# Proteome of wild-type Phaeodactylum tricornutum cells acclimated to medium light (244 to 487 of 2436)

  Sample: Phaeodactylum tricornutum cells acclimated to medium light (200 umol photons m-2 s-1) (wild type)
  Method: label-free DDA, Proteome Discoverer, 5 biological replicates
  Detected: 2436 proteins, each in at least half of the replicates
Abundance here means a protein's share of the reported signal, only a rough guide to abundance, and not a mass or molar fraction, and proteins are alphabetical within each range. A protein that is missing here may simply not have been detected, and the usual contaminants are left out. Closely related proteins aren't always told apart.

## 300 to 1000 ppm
Acyl carrier protein (acpP); ATP synthase subunit delta, chloroplastic (atpD); ATP synthase subunit b, chloroplastic (atpF); Not; Cytochrome b6-f complex subunit 4 (petD); submitted name: Enoyl-acp reductase (Phatr2_10068); Coatomer subunit gamma (Phatr2_10209); Pseudouridine synthase RsuA/RluA-like domain-containing protein (Phatr2_10284); NAD(P)-binding domain-containing protein (Phatr2_10747); Aspartate-semialdehyde dehydrogenase (Phatr2_10757); Large ribosomal subunit protein uL15/eL18 domain-containing protein (Phatr2_10774); S1 motif domain-containing protein (Phatr2_10847); submitted name: Protein fucoxanthin chlorophyll a/c protein (Phatr2_11006); submitted name: Kinase adenylate kinase (Phatr2_12239); Peptidylprolyl isomerase (Phatr2_12411); Adenylate kinase active site lid domain-containing protein (Phatr2_12732); Glutamate N-acetyltransferase (Phatr2_12762); Ferredoxin--nitrite reductase, chloroplastic (Phatr2_12902); Pyridine nucleotide-disulfide oxidoreductase domain-containing protein 1 (Phatr2_13154).
Ribose-5-phosphate isomerase (Phatr2_13382); submitted name: Fucoxanthin chlorophyll a/c protein, deviant (Phatr2_13877); Photosynthesis system II assembly factor Ycf48/Hcf136-like domain-containing protein (Phatr2_13895); HTH cro/C1-type domain-containing protein (Phatr2_14374); 50S ribosomal protein L10 (Phatr2_14715); CSD domain-containing protein (Phatr2_15211); FAD-binding FR-type domain-containing protein (Phatr2_16490); Heat shock protein 90 (Phatr2_16786); submitted name: Oxidoreductase (Phatr2_17487); Glucose-6-phosphate 1-epimerase (Phatr2_17895); Asparagine synthase (glutamine-hydrolyzing) (Phatr2_18337); Peptidyl-prolyl cis-trans isomerase (Phatr2_18458); Nucleolar protein 56 (Phatr2_18579); UDP-glucose 6-dehydrogenase (Phatr2_18745); Cytosol aminopeptidase domain-containing protein (Phatr2_1884); Mitochondrial phosphate carrier protein (Phatr2_19030); submitted name: Synthase of glutamate synthase (Phatr2_20342); Pyruvate dehydrogenase (acetyl-transferring) (Phatr2_20360); submitted name: Urea transporter (Phatr2_20424).
mitochondrial processing peptidase (Phatr2_20787); 3-isopropylmalate dehydrogenase (Phatr2_20934); Citrulline--aspartate ligase (Phatr2_21116); submitted name: Diaminopimelate decarboxylase (Phatr2_21592); Coatomer subunit alpha (Phatr2_21929); Mitochondrial import inner membrane translocase subunit TIM9 (Phatr2_22027); Glycine cleavage system P protein (Phatr2_22187); submitted name: Protein fucoxanthin chlorophyll a/c protein (Phatr2_22680); submitted name: Protein fucoxanthin chlorophyll a/c protein (Phatr2_22956); Fructose-bisphosphate aldolase (Phatr2_22993); Peptidylprolyl isomerase (Phatr2_23164); Obg-like ATPase homolog (Phatr2_23371); Methionine synthase (Phatr2_23399); Tr-type G domain-containing protein (Phatr2_23444); 40S ribosomal protein S15a (Phatr2_23691); Polyadenylate-binding protein (Phatr2_23959); Carbamate kinase (Phatr2_24238); Phospho-2-dehydro-3-deoxyheptonate aldolase (Phatr2_24353); glutamate synthase (ferredoxin) (Phatr2_24739).
3-isopropylmalate dehydratase (Phatr2_24772); submitted name: Protein fucoxanthin chlorophyll a/c protein (Phatr2_25172); Large ribosomal subunit protein eL14 domain-containing protein (Phatr2_25577); Ribosomal protein L15 (Phatr2_25714); Nitrate/nitrite transporter (Phatr2_26029); Elongation factor 1-gamma (Phatr2_26176); NAD(P)-binding domain-containing protein (Phatr2_26382); Phosphoglycerate dehydrogenase (Phatr2_27166); H(+)-transporting two-sector ATPase (Phatr2_27923); 40S ribosomal protein S29 (Phatr2_28147); Uncharacterized protein (Phatr2_28694); Phosphomannomutase (Phatr2_28882); Small ribosomal subunit protein uS7 domain-containing protein (Phatr2_29097); Peptidase M24 domain-containing protein (Phatr2_29217); Transketolase (Phatr2_29260); cytochrome-b5 reductase (Phatr2_29658); submitted name: Protein fucoxanthin chlorophyll a/c protein (Phatr2_30031); submitted name: Lipoamide dehydrogenase (Phatr2_30113); Ras-related protein Rab-1 (Phatr2_30139).
Citrate synthase (Phatr2_30145); 40S ribosomal protein S26 (Phatr2_30160); Large ribosomal subunit protein uL15/eL18 domain-containing protein (Phatr2_30315); Ornithine transcarbamylase (Phatr2_30514); Inosine-5'-monophosphate dehydrogenase (Phatr2_31718); Large ribosomal subunit protein uL18 C-terminal eukaryotes domain-containing protein (Phatr2_31919); Mesencephalic astrocyte-derived neurotrophic factor homolog (Phatr2_32237); Mg-protoporphyrin IX chelatase (Phatr2_33017); 2-dehydro-3-deoxy-phosphogluconate aldolase (Phatr2_34120); submitted name: Protein fucoxanthin chlorophyll a/c protein (Phatr2_34536); Uncharacterized protein (Phatr2_35154); Nuclear pore complex protein Nup155 (Phatr2_35311); Uncharacterized protein (Phatr2_35516); Uncharacterized protein (Phatr2_35949); Uncharacterized protein (Phatr2_36175); Uncharacterized protein (Phatr2_36590); [Acyl-carrier-protein] S-malonyltransferase (Phatr2_37652); thioredoxin-dependent peroxiredoxin (Phatr2_37811); Uncharacterized protein (Phatr2_37959).
J domain-containing protein (Phatr2_38015); Uncharacterized protein (Phatr2_39015); Carbamoyl-phosphate synthase (glutamine-hydrolyzing) (Phatr2_39528); Uncharacterized protein (Phatr2_40435); Chromosome partition protein Smc (Phatr2_40467); submitted name: L-serine ammonia-lyase (Phatr2_40621); submitted name: Agmatinase (Phatr2_40880); Calreticulin (Phatr2_41172); Phosphopyruvate hydratase (Phatr2_41515); CSD domain-containing protein (Phatr2_41601); Tryptophan synthase (Phatr2_41702); Succinate dehydrogenase [ubiquinone] flavoprotein subunit, mitochondrial (Phatr2_41812); ABC transporter domain-containing protein (Phatr2_41857); Malate dehydrogenase (Phatr2_42398); Uncharacterized protein (Phatr2_42543); Uncharacterized protein (Phatr2_42650); NAD(P)-binding domain-containing protein (Phatr2_42659); Uncharacterized protein (Phatr2_42689); CRC domain-containing protein (Phatr2_42794).
Thioredoxin domain-containing protein (Phatr2_42903); Uncharacterized protein (Phatr2_42949); J domain-containing protein (Phatr2_43061); ATP-dependent RNA helicase (Phatr2_43245); Uncharacterized protein (Phatr2_43428); Uncharacterized protein (Phatr2_43609); Transmembrane protein (Phatr2_43718); Nuclear pore complex protein Nup153 (Phatr2_43752); 60S ribosomal protein L34 (Phatr2_44291); Ubiquilin (Phatr2_44323); W2 domain-containing protein (Phatr2_44383); Uncharacterized protein (Phatr2_44450); Uncharacterized protein (Phatr2_44485); PBP domain-containing protein (Phatr2_44639); Demethylmenaquinone methyltransferase (Phatr2_44651); Uncharacterized protein (Phatr2_44662); Isocitrate dehydrogenase (NADP(+)) (Phatr2_45017); Glutathione-disulfide reductase (Phatr2_45428); submitted name: Long chain acyl-coa synthetase (Phatr2_45510).
Uncharacterized protein (Phatr2_45541); Uncharacterized protein (Phatr2_45653); Uncharacterized protein (Phatr2_45797); Peptidase S59 domain-containing protein (Phatr2_45854); Histone H2A (Phatr2_46020); Uncharacterized protein (Phatr2_46098); Uncharacterized protein (Phatr2_46187); Thioredoxin (Phatr2_46188); Uncharacterized protein (Phatr2_46281); Uncharacterized protein (Phatr2_46323); Uncharacterized protein (Phatr2_46336); Transmembrane protein (Phatr2_46395); Uncharacterized protein (Phatr2_46709); NmrA-like domain-containing protein (Phatr2_46721); 60S ribosomal protein L21 (Phatr2_46735); Uncharacterized protein (Phatr2_47006); Uncharacterized protein (Phatr2_47103); Uncharacterized protein (Phatr2_47145); NAD(P)-binding domain-containing protein (Phatr2_47152).
ENTH domain-containing protein (Phatr2_47192); Activator of Hsp90 ATPase AHSA1-like N-terminal domain-containing protein (Phatr2_47589); Uncharacterized protein (Phatr2_47590); PDZ domain-containing protein (Phatr2_47657); Uncharacterized protein (Phatr2_47803); Zinc finger CHCC-type domain-containing protein (Phatr2_47885); CSD domain-containing protein (Phatr2_47905); Uncharacterized protein (Phatr2_48012); Uncharacterized protein (Phatr2_48094); GOLD domain-containing protein (Phatr2_48436); NAC-A/B domain-containing protein (Phatr2_48728); NADH dehydrogenase [ubiquinone] iron-sulfur protein 4, mitochondrial (Phatr2_48767); Uncharacterized protein (Phatr2_48785); Translation elongation factor EF1B beta/delta subunit guanine nucleotide exchange domain-containing protein (Phatr2_48822); rRNA 2'-O-methyltransferase fibrillarin (Phatr2_48920); Uncharacterized protein (Phatr2_48938); Pyruvate kinase (Phatr2_49098); BZIP domain-containing protein (Phatr2_49205); Uncharacterized protein (Phatr2_49286).
SWIM-type domain-containing protein (Phatr2_49381); tRNA(Phe) (4-demethylwyosine(37)-C(7)) aminocarboxypropyltransferase (Phatr2_49791); FAS1 domain-containing protein (Phatr2_49876); Uncharacterized protein (Phatr2_49964); MI domain-containing protein (Phatr2_50049); Uncharacterized protein (Phatr2_50051); HMG box domain-containing protein (Phatr2_50240); submitted name: Translocator of the inner chloroplast envelope membrane 110k (Phatr2_50540); Acetylornithine transaminase (Phatr2_50577); RRM domain-containing protein (Phatr2_50625); 40S ribosomal protein S23 (Phatr2_50701); Vacuolar ATP synthase subunit D (Phatr2_51058); submitted name: Ferredoxin-dependent glutamate synthase, fusion of large and small subunits (Phatr2_51214); Adenosine kinase (Phatr2_51242); RNA helicase (Phatr2_51301); Uncharacterized protein (Phatr2_52200); Ribulose-phosphate 3-epimerase (Phatr2_53935); Uncharacterized protein (Phatr2_54197); Tubulin alpha chain (Phatr2_54534).
Cell division cycle protein 48 (Phatr2_54642); Triosephosphate isomerase (Phatr2_54738); Pyruvate kinase (Phatr2_55079); Delta-1-pyrroline-5-carboxylate synthase (Phatr2_55086); Pyrophosphate--fructose 6-phosphate 1-phosphotransferase (Phatr2_55126); 20 kDa chaperonin, chloroplastic (Phatr2_8230); RRM domain-containing protein (Phatr2_8270); 30S ribosomal protein S21 (Phatr2_8802); AAA+ ATPase domain-containing protein (Phatr2_8950); Peptidylprolyl isomerase (Phatr2_9400); Assimilatory sulfite reductase (ferredoxin) (Phatr2_9538); submitted name: Protein fucoxanthin chlorophyll a/c protein (Phatr2_9799); submitted name: Glutaredoxin (Phatr2_9883); H(+)-exporting diphosphatase (Phatr3_EG02527); Uncharacterized protein (Phatr3_EG02549); UTP--glucose-1-phosphate uridylyltransferase (Phatr3_EG02613); AAA+ ATPase domain-containing protein (Phatr3_EG02641); Ribosomal protein L37 (Phatr3_J10196); 60S ribosomal protein L39 (Phatr3_J16125).
Glyceraldehyde-3-phosphate dehydrogenase (Phatr3_J29456); Hyaluronan/mRNA-binding protein domain-containing protein (Phatr3_J41287); submitted name: Ubiquitin-like protein (Phatr3_J54323); Large ribosomal subunit protein uL4 C-terminal domain-containing protein (Phatr3_Jdraft977); Peptidylprolyl isomerase (PHATRDRAFT_bd1648); Bicarbonate transporter-like transmembrane domain-containing protein (PHATRDRAFT_bd1677); Acetohydroxy-acid reductoisomerase (PHATRDRAFT_bd348); 40S ribosomal protein S27 (PHATRDRAFT_bd477); Cysteine synthase (PHATRDRAFT_bd542); Photosystem I P700 chlorophyll a apoprotein A2 (psaB); Photosystem I reaction center subunit III (psaF); Photosystem I reaction center subunit XI (psaL); Photosystem II protein D1 (psbA); Cytochrome b559 subunit alpha (psbE); Photosystem II reaction center protein L (psbL); Large ribosomal subunit protein uL14c (rpl14); Large ribosomal subunit protein bL19c (rpl19); Large ribosomal subunit protein uL22c (rpl22); Large ribosomal subunit protein uL24c (rpl24).
Large ribosomal subunit protein uL3c (rpl3); Large ribosomal subunit protein uL4c (rpl4); Large ribosomal subunit protein uL5c (rpl5); Large ribosomal subunit protein uL6c (rpl6); Small ribosomal subunit protein uS11c (rps11); Small ribosomal subunit protein uS12c (rps12); Small ribosomal subunit protein uS13c (rps13); Small ribosomal subunit protein uS2c (rps2); Small ribosomal subunit protein uS3c (rps3); Small ribosomal subunit protein uS4c (rps4); Small ribosomal subunit protein uS7c (rps7); Small ribosomal subunit protein uS9c (rps9); Elongation factor Ts, chloroplastic (tsf); submitted name: Rubisco expression protein (YP_874365.1); ATP-dependent zinc metalloprotease FtsH (YP_874427.1); submitted name: ATP-dependent clp protease ATP-binding subunit (YP_874483.1).